## PLEOSDRAFT_1109874 (Extracellular metalloproteinase), Pleurotus ostreatus

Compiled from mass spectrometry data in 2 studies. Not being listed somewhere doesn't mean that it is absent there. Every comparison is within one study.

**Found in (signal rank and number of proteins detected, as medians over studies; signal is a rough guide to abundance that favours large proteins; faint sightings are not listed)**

cultured cells [rank 190 of 3500 (2 studies, 120 to 260)]

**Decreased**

xylose only vs glucose only as carbon source, in Pleurotus ostreatus mycelium grown in submerged culture: 2.2× (n=2)
30% glucose/70% xylose vs glucose only as carbon source, in Pleurotus ostreatus mycelium grown in submerged culture: 1.9× (n=2)